Cks30A – Cyclin-dependent kinases regulatory subunit in Drosophila melanogaster

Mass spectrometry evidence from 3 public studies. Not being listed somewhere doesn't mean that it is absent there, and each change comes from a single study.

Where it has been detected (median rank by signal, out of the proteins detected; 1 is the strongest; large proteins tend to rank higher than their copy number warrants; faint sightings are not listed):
• preblastoderm embryo extract; #990 of 2500 (1 study)
• S2R+ cells; #2700 of 4200 (1 study)

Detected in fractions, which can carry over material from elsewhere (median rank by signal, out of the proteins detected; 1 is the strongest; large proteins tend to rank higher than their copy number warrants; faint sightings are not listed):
• embryo, nucleus; #950 of 3600 (1 study)

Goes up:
• Fl(2)d knockdown vs lacZ control knockdown, in Drosophila S2R+ cells: 1.7-fold (n=4)